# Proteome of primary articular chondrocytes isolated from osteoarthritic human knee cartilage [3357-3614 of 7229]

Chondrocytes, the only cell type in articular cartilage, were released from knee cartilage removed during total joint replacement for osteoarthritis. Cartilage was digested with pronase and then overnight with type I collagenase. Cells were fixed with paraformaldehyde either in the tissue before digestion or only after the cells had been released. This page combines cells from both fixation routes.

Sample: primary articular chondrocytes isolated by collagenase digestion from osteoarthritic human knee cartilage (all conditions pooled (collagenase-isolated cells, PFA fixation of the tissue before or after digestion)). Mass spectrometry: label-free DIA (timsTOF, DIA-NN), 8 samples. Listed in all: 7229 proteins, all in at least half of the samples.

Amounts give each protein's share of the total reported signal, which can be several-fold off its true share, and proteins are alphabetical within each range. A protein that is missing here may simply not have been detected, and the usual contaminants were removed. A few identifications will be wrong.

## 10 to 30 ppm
Gene	Protein id
AAR2	Q9Y312
AASS	Q9UDR5
ABI3BP	Q7Z7G0
ABR	Q12979
ABRACL	Q9P1F3
ACTR5	Q9H9F9
ADARB1	P78563
AFG2A	Q8NB90
AFG3L2	Q9Y4W6
AIDA	Q96BJ3
AK6	Q9Y3D8
ALKBH4	Q9NXW9
AMT	P48728
ANAPC1	Q9H1A4
ANKRD28	O15084
AOX1	Q06278
ARB2A	Q8WUF8
ARID1B	Q8NFD5
ARMT1	Q9H993
ARPP19	P56211
ASAP2	O43150
ATN1	P54259
B3GNT7	Q8NFL0
BAIAP2L1	Q9UHR4
BCAS2	O75934
BCCIP	Q9P287
BTF3L4	Q96K17
C8orf82	Q6P1X6
CA13	Q8N1Q1
CANT1	Q8WVQ1
CARD19	Q96LW7
CBR4	Q8N4T8
CD151	P48509
CDC42EP4	Q9H3Q1
CDK11B/CDK11A	P21127
CERT1	Q9Y5P4
CHADL	Q6NUI6
CHLSN	Q9BRJ6
CHMP2B	Q9UQN3
CHPT1	Q8WUD6
CLEC3A	O75596
CMTR1	Q8N1G2
CNOT9	Q92600
COL10A1	Q03692
COX5A	P20674
CREB1	P16220
CRNKL1	Q9BZJ0
CSNK2A2	P19784
CTPS1	P17812
CUL1	Q13616
CWC22	Q9HCG8
CYBC1	Q9BQA9
CYP51A1	Q16850
DARS2	Q6PI48
DDX50	Q9BQ39
DGKE	P52429
DHRSX	Q8N5I4
DIAPH2	O60879
DNAJC1	Q96KC8
DNASE2	O00115
DPT	Q07507
DSE	Q9UL01
DUSP23	Q9BVJ7
DYNLT1	P63172
ECRG4	Q9H1Z8
EDC3	Q96F86
EFL1	Q7Z2Z2
EGFR	P00533
EIF2D	P41214
EIF4G3	O43432
EXOSC4	Q9NPD3
F8A1	P23610
FAM83G	A6ND36
FDFT1	P37268
FHIT	P49789
FITM2	Q8N6M3
FLYWCH2	Q96CP2
FOCAD	Q5VW36
FUT11	Q495W5
FYCO1	Q9BQS8
GABPA	Q06546
GALNT18	Q6P9A2
GET1	O00258
GLA	P06280
GLCE	O94923
GLT8D1	Q68CQ7
GPAA1	O43292
GPN1	Q9HCN4
GPR107	Q5VW38
GYG2	O15488
HECTD1	Q9ULT8
HECTD3	Q5T447
HIF1AN	Q9NWT6
HRAS	P01112
HSPA13	P48723
ICAM1	P05362
IER3IP1	Q9Y5U9
IFIT5	Q13325
IFT56	A0AVF1
INTS13	Q9NVM9
ITM2B	Q9Y287
ITPA	Q9BY32
IWS1	Q96ST2
KCNMA1	Q12791
KIF1C	O43896
KLC4	Q9NSK0
KPNA2	P52292
KYAT1	Q16773
LAPTM4A	Q15012
LARP7	Q4G0J3
LMAN2L	Q9H0V9
LPIN2	Q92539
LRRC41	Q15345
LRRFIP2	Q9Y608
LSM14A	Q8ND56
MAD1L1	Q9Y6D9
MAN2A2	P49641
MAVS	Q7Z434
MFAP1	P55081
MIA2	Q96PC5
MIEN1	Q9BRT3
MORC2	Q9Y6X9
MRPS24	Q96EL2
MSH2	P43246
MTM1	Q13496
MTNAP1	Q9BSJ5
MYO5B	Q9ULV0
NARS2	Q96I59
NBN	O60934
NCBP3	Q53F19
NCK1	P16333
NCOA7	Q8NI08
NELFCD	Q8IXH7
NFKB2	Q00653
NMNAT1	Q9HAN9
NOC4L	Q9BVI4
NOL8	Q76FK4
NOP16	Q9Y3C1
NOVA1	P51513
NPEPL1	Q8NDH3
NQO1	P15559
NR3C1	P04150
NRAS	P01111
NUB1	Q9Y5A7
NUP50	Q9UKX7
OBSL1	O75147
OPLAH	O14841
OS9	Q13438
OSCP1	Q8WVF1
PAM	P19021
PAM16	Q9Y3D7
PARL	Q9H300
PAXBP1	Q9Y5B6
PCCA	P05165
PELP1	Q8IZL8
PES1	O00541
PGP	A6NDG6
PHAX	Q9H814
PHF10	Q8WUB8
PHIP	Q8WWQ0
PIGB	Q92521
PIK3C3	Q8NEB9
PIP5K1C	O60331
PMPCA	Q10713
PPIG	Q13427
PPIH	O43447
PPOX	P50336
PRCC	Q92733
PRKAB2	O43741
PRKD1	Q15139
PSMB9	P28065
PTK7	Q13308
PYGM	P11217
QSOX1	O00391
RASA1	P20936
RBBP5	Q15291
RBM22	Q9NW64
RBM7	Q9Y580
RFC3	P40938
RHOT2	Q8IXI1
RIGI	O95786
RIMOC1	A6NDU8
RINT1	Q6NUQ1
RIPK2	O43353
RPF2	Q9H7B2
RPTOR	Q8N122
RSBN1	Q5VWQ0
RXRA	P19793
SASH1	O94885
SAT2	Q96F10
SDAD1	Q9NVU7
SDK2	Q58EX2
SEC23B	Q15437
SELENOI	Q9C0D9
SELENOO	Q9BVL4
SERINC1	Q9NRX5
SETD3	Q86TU7
SFN	P31947
SH3GLB2	Q9NR46
SIDT2	Q8NBJ9
SIPA1L1	O43166
SLC12A9	Q9BXP2
SLC25A10	Q9UBX3
SLC7A1	P30825
SMIM20	Q8N5G0
SMNDC1	O75940
SPECC1	Q5M775
SPP1	P10451
SPP2	Q13103
SRXN1	Q9BYN0
SSH3	Q8TE77
SSPN	Q14714
STAMBP	O95630
STING1	Q86WV6
SUPT5H	O00267
TAGLN	Q01995
TAMM41	Q96BW9
TBC1D22A	Q8WUA7
TBCEL	Q5QJ74
TBCK	Q8TEA7
TBK1	Q9UHD2
TBL3	Q12788
TERF2	Q15554
THOC3	Q96J01
TIMM50	Q3ZCQ8
TIMP1	P01033
TJP1	Q07157
TLR3	O15455
TMA16	Q96EY4
TMCO3	Q6UWJ1
TMEM87A	Q8NBN3
TNPO3	Q9Y5L0
TOMM22	Q9NS69
TOP3B	O95985
TOR1A	O14656
TOR1B	O14657
TOR4A	Q9NXH8
TRAPPC6B	Q86SZ2
TRMT1L	Q7Z2T5
TSPYL5	Q86VY4
TSR2	Q969E8
TTC21B	Q7Z4L5
TUBG1	P23258
TVP23B	Q9NYZ1
TXNDC11	Q6PKC3
UBAP1	Q9NZ09
UNC13B	O14795
UROD	P06132
USE1	Q9NZ43
VMP1	Q96GC9
VTI1B	Q9UEU0
WASL	O00401
WDR81	Q562E7
WDR91	A4D1P6
WTAP	Q15007
XRN1	Q8IZH2
ZC3H11A	O75152
ZFR	Q96KR1